**Si:dkey-56m19.5 (si:dkey-56m19.5) in Danio rerio**

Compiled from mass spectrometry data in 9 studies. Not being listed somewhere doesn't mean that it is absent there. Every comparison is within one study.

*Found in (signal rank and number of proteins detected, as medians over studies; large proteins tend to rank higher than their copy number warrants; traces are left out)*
- larval trunk | no. 620 of 5700 (1 study)
- endothelial cells | no. 490 of 2000 (1 study)
- liver | no. 990 of 5200 (1 study)
- embryo | no. 1000 of 4600 (2 studies, 500 to 1500)
- larva | no. 1500 of 3700 (2 studies, 490 to 2500)
- eye | no. 1800 of 2700 (1 study)
- PAC2 cells | no. 4000 of 6400 (1 study)